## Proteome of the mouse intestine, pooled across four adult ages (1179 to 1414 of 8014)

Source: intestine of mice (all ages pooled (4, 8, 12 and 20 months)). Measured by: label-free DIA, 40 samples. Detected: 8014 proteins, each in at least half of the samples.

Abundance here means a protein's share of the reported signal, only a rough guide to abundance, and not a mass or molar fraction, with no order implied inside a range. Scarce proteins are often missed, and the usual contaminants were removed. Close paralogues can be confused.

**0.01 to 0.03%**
- Aadac Arylacetamide deacetylase
- Abcb1a ATP-dependent translocase ABCB1
- Abcf1 ATP-binding cassette sub-family F member 1
- Ace2 Angiotensin-converting enzyme 2
- Acly ATP-citrate synthase
- Ak1 Adenylate kinase isoenzyme 1
- Aldh3a2 Aldehyde dehydrogenase family 3 member A2
- Aldh6a1 Methylmalonate-semialdehyde/malonate-semialdehyde dehydrogenase [acylating], mitochondrial
- Anp32e Acidic leucine-rich nuclear phosphoprotein 32 family member E
- Anxa1 Annexin A1
- Ap1b1 AP-1 complex subunit beta-1
- Ap2m1 AP-2 complex subunit mu
- Apoa2 Apolipoprotein A-II
- Arf6 ADP-ribosylation factor 6
- Arhgap17 Rho GTPase-activating protein 17
- Arl8b ADP-ribosylation factor-like protein 8B
- Atp1b3 Sodium/potassium-transporting ATPase subunit beta-3
- Atp6v0d1 V-type proton ATPase subunit d 1
- Bcl2l15 Bcl-2-like protein 15
- Capn1 Calpain-1 catalytic subunit
- Cast Calpastatin
- Cavin3 Caveolae-associated protein 3
- Cbx5 Chromobox protein homolog 5
- Cd44 CD44 antigen
- Cd81 CD81 antigen
- Cd82 CD82 antigen
- Cdh19 Cadherin 19, type 2
- Cdv3 Protein CDV3
- Cenpv Centromere protein V
- Cfl2 Cofilin-2
- Cgn Cingulin
- Chgb Secretogranin-1
- Clca4a Calcium-activated chloride channel regulator 4A
- Clca4b Chloride channel accessory 4B
- Clic5 Chloride intracellular channel protein 5
- Cmas N-acylneuraminate cytidylyltransferase
- Cmbl Carboxymethylenebutenolidase homolog
- Cnn2 Calponin-2
- Cnn3 Calponin-3
- Col5a2 Collagen alpha-2(V) chain
- Col6a2 Collagen alpha-2(VI) chain
- Col6a3 Collagen, type VI, alpha 3
- Copz1 Coatomer subunit zeta-1
- Cox7a1 Cytochrome c oxidase subunit 7A1, mitochondrial
- Cpt1a Carnitine O-palmitoyltransferase 1, liver isoform
- Cr1l Complement component receptor 1-like protein
- Cry2 Cryptochrome-2
- Cth Cystathionine gamma-lyase
- Cyp2d26 Cytochrome P450 2D26
- Cyp3a11 Cytochrome P450 3A11
- Cystm1 Cysteine-rich and transmembrane domain-containing protein 1
- Dag1 Dystroglycan 1
- Ddx39a ATP-dependent RNA helicase DDX39A
- Dek Protein DEK
- Dnm2 Dynamin-2
- Dsg2 Desmoglein-2
- Eif2s2 Eukaryotic translation initiation factor 2 subunit 2
- Eif3g Eukaryotic translation initiation factor 3 subunit G
- Emilin1 EMILIN-1
- Eps15 Epidermal growth factor receptor substrate 15
- Etfdh Electron transfer flavoprotein-ubiquinone oxidoreductase, mitochondrial
- F11r Junctional adhesion molecule A
- Fam136a Protein FAM136A
- Farsb Phenylalanine--tRNA ligase beta subunit
- Fbl rRNA 2'-O-methyltransferase fibrillarin
- Gars1 Glycine--tRNA ligase
- Gart Trifunctional purine biosynthetic protein adenosine-3
- Gatd3 Glutamine amidotransferase-like class 1 domain-containing protein 3, mitochondrial
- Gcn1 Stalled ribosome sensor GCN1
- Gdi1 Rab GDP dissociation inhibitor alpha
- Gdpd1 Lysophospholipase D GDPD1
- Ggt1 Glutathione hydrolase 1 proenzyme
- Gimap4 GTPase IMAP family member 4
- Glod4 Glyoxalase domain-containing protein 4
- Glrx3 Glutaredoxin-3
- Gmppb Mannose-1-phosphate guanylyltransferase catalytic subunit beta
- Gorasp2 Golgi reassembly-stacking protein 2
- Grn Progranulin
- Gsdmc2 Gasdermin-C2
- Hagh Hydroxyacylglutathione hydrolase, mitochondrial
- Hexb Beta-hexosaminidase subunit beta
- Hnrnph3 Heterogeneous nuclear ribonucleoprotein H3
- Hspa2 Heat shock-related 70 kDa protein 2
- Hspg2 Basement membrane-specific heparan sulfate proteoglycan core protein
- Ifi35 Interferon-induced 35 kDa protein homolog
- Ighg2b Immunoglobulin heavy constant gamma 2B
- Igkv5-39 Immunoglobulin kappa variable 5-39
- Igkv6-15 Immunoglobulin kappa variable 6-15
- Itga1 Integrin alpha-1
- Lgals9 Galectin-9
- Lmo7 LIM domain only 7
- Lrp1 Prolow-density lipoprotein receptor-related protein 1
- Lrpprc Leucine-rich PPR motif-containing protein, mitochondrial
- Magt1 Dolichyl-diphosphooligosaccharide--protein glycosyltransferase subunit MAGT1
- Mcu Calcium uniporter protein, mitochondrial
- Mettl7a1 Methyltransferase-like 7A1
- Mia3 Transport and Golgi organization protein 1 homolog
- Mical1 [F-actin]-monooxygenase MICAL1
- Mlec Malectin
- Mogat2 2-acylglycerol O-acyltransferase 2
- Mpc2 Mitochondrial pyruvate carrier 2
- Msra Mitochondrial peptide methionine sulfoxide reductase
- Mt-Cyb Cytochrome b
- Mycbp c-Myc-binding protein
- Myo1d Unconventional myosin-Id
- Napa Alpha-soluble NSF attachment protein
- Naprt Nicotinate phosphoribosyltransferase
- Naxe NAD(P)H-hydrate epimerase
- Ndufb7 NADH dehydrogenase [ubiquinone] 1 beta subcomplex subunit 7
- Npepps Puromycin-sensitive aminopeptidase
- Nudc Nuclear migration protein nudC
- Ola1 Obg-like ATPase 1
- Otub1 Ubiquitin thioesterase OTUB1
- Pacsin1 Protein kinase C and casein kinase substrate in neurons protein 1
- Pak2 Serine/threonine-protein kinase PAK 2
- Pcyt1a Choline-phosphate cytidylyltransferase A
- Pdcd5 Programmed cell death protein 5
- Pdcd6ip Programmed cell death 6-interacting protein
- Pdia2 Protein disulfide-isomerase A2
- Pdlim5 PDZ and LIM domain protein 5
- Pdzk1 Na(+)/H(+) exchange regulatory cofactor NHE-RF3
- Pfdn1 Prefoldin subunit 1
- Pfkl ATP-dependent 6-phosphofructokinase, liver type
- Pgm1 Phosphoglucomutase-1
- Pnp2 Purine nucleoside phosphorylase
- Pnpo Pyridoxine-5'-phosphate oxidase
- Ppm1b Protein phosphatase 1B
- Ppp1r14a Protein phosphatase 1 regulatory subunit 14A
- Prkar1a cAMP-dependent protein kinase type I-alpha regulatory subunit
- Prph Peripherin
- Psmb10 Proteasome subunit beta type-10
- Psmb3 Proteasome subunit beta type-3
- Psmb9 Proteasome subunit beta type-9
- Psmc4 26S proteasome regulatory subunit 6B
- Psmc6 26S proteasome regulatory subunit 10B
- Psmd1 26S proteasome non-ATPase regulatory subunit 1
- Psmd6 26S proteasome non-ATPase regulatory subunit 6
- Ptpa Serine/threonine-protein phosphatase 2A activator
- Pycr3 Pyrroline-5-carboxylate reductase 3
- Qars1 Glutamine--tRNA ligase
- Rab18 Ras-related protein Rab-18
- Rars2 Probable arginine--tRNA ligase, mitochondrial
- Rbm14 RNA-binding protein 14
- Rcc2 Protein RCC2
- Rer1 Protein RER1
- Safb Scaffold attachment factor B1
- Samhd1 Deoxynucleoside triphosphate triphosphohydrolase SAMHD1
- Samm50 Sorting and assembly machinery component 50 homolog
- Scarb2 Lysosome membrane protein 2
- Sdf2l1 Stromal cell-derived factor 2-like protein 1
- Sec11a Signal peptidase complex catalytic subunit SEC11A
- Sec13 Protein SEC13 homolog
- Sec22b Vesicle-trafficking protein SEC22b
- Sec23b Protein transport protein Sec23B
- Septin11 Septin-11
- Serpina1b Alpha-1-antitrypsin 1-2
- Sf1 Splicing factor 1
- Sgta Small glutamine-rich tetratricopeptide repeat-containing protein alpha
- Shmt2 Serine hydroxymethyltransferase, mitochondrial
- Slc12a2 Solute carrier family 12 member 2
- Slc16a1 Monocarboxylate transporter 1
- Slc25a1 Tricarboxylate transport protein, mitochondrial
- Slc25a20 Mitochondrial carnitine/acylcarnitine carrier protein
- Snx9 Sorting nexin-9
- Srrt Serrate RNA effector molecule homolog
- Ssb Lupus La protein homolog
- Ssbp1 Single-stranded DNA-binding protein, mitochondrial
- Stt3b Dolichyl-diphosphooligosaccharide--protein glycosyltransferase subunit STT3B
- Stx7 Syntaxin-7
- Synpo2 Synaptopodin-2
- Sypl1 Synaptophysin-like protein 1
- Tm9sf3 Transmembrane 9 superfamily member 3
- Tnfaip8 Tumor necrosis factor alpha-induced protein 8
- Tns1 Tensin-1
- Tomm5 Mitochondrial import receptor subunit TOM5 homolog
- Tomm70 Mitochondrial import receptor subunit TOM70
- Tpp1 Tripeptidyl-peptidase 1
- Ube2i SUMO-conjugating enzyme UBC9
- Ube2k Ubiquitin-conjugating enzyme E2 K
- Uchl3 Ubiquitin carboxyl-terminal hydrolase isozyme L3
- Vapb Vesicle-associated membrane protein-associated protein B
- Vps25 Vacuolar protein-sorting-associated protein 25
- Vps4b Vacuolar protein sorting-associated protein 4B
- Wasf2 Actin-binding protein WASF2
- Zyx Zyxin

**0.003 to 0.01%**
- Ace Angiotensin-converting enzyme
- Adam10 Disintegrin and metalloproteinase domain-containing protein 10
- Alad Delta-aminolevulinic acid dehydratase
- Anxa7 Annexin A7
- Apoo MICOS complex subunit Mic26
- Arl6ip5 PRA1 family protein 3
- As3mt Arsenite methyltransferase
- Asns Asparagine synthetase [glutamine-hydrolyzing]
- Ass1 Argininosuccinate synthase
- Bub3 Mitotic checkpoint protein BUB3
- Bzw1 eIF5-mimic protein 2
- Cd36 Platelet glycoprotein 4
- Comt Catechol O-methyltransferase
- Coro2a Coronin-2A
- Ctsc Dipeptidyl peptidase 1
- Eif1 Eukaryotic translation initiation factor 1
- Eif3f Eukaryotic translation initiation factor 3 subunit F
- Eif4a3 Eukaryotic initiation factor 4A-III
- Eny2 Transcription and mRNA export factor ENY2
- Fn1 Fibronectin
- Glrx5 Glutaredoxin-related protein 5, mitochondrial
- Gyg1 Glycogenin-1
- Hdhd3 Haloacid dehalogenase-like hydrolase domain-containing protein 3
- Hk2 Hexokinase-2
- Hpcal1 Hippocalcin-like protein 1
- Hspa4l Heat shock 70 kDa protein 4L
- Ighv1-42 Immunoglobulin heavy variable V1-42
- Ldb3 LIM domain-binding protein 3
- Lzic Protein LZIC
- Mcm3 DNA replication licensing factor MCM3
- Mdp1 Magnesium-dependent phosphatase 1
- Ndrg1 Protein NDRG1
- Ndufa11 NADH dehydrogenase [ubiquinone] 1 alpha subcomplex subunit 11
- Nfyb Nuclear transcription factor Y subunit beta
- Nid1 Nidogen-1
- Pafah1b1 Platelet-activating factor acetylhydrolase IB subunit beta
- Pcca Propionyl-CoA carboxylase alpha chain, mitochondrial
- Pdcd4 Programmed cell death protein 4
- Psmd13 26S proteasome non-ATPase regulatory subunit 13
- Psmd4 26S proteasome non-ATPase regulatory subunit 4
- Pura Transcriptional activator protein Pur-alpha
- Sacm1l Phosphatidylinositol-3-phosphatase SAC1
- Selenom Selenoprotein M
- Sfxn1 Sideroflexin-1
- Shmt1 Serine hydroxymethyltransferase, cytosolic
- Timm10 Mitochondrial import inner membrane translocase subunit Tim10
- Tmed4 Transmembrane emp24 domain-containing protein 4
- U2af2 Splicing factor U2AF 65 kDa subunit
- Ubl5 Ubiquitin-like protein 5
- Ush1c Harmonin
- Vps26a Vacuolar protein sorting-associated protein 26A